# Caenorhabditis elegans CELE_Y116A8C.30 NADH dehydrogenase [ubiquinone] 1 alpha subcomplex subunit 12

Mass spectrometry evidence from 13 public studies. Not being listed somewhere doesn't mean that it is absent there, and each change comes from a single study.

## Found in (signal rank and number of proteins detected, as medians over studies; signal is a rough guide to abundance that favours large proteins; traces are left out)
whole animal; rank 1900 of 5000 (3 studies, 1300 to 2200)
young adult; rank 2000 of 5400 (1 study)
intestine; rank 1200 of 1800 (1 study)
whole organism; rank 1900 of 4100 (4 studies, 1400 to 2100)
whole body; rank 2200 of 5100 (4 studies, 1300 to 3000)

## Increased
whole adult C. elegans worms; daf-2(e1370) vs wild type, both at day 15 of adulthood: 2.2x (n=4)

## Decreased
whole adult C. elegans worms; day 15 vs day 1 of adulthood, wild type: 2.3x (n=4)

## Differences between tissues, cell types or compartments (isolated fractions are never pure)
Caenorhabditis elegans; gonad vs intestine, tissue pooled from five worms: 2.8x lower (n=4)
Caenorhabditis elegans; gonad vs intestine: 3.7x lower (n=3)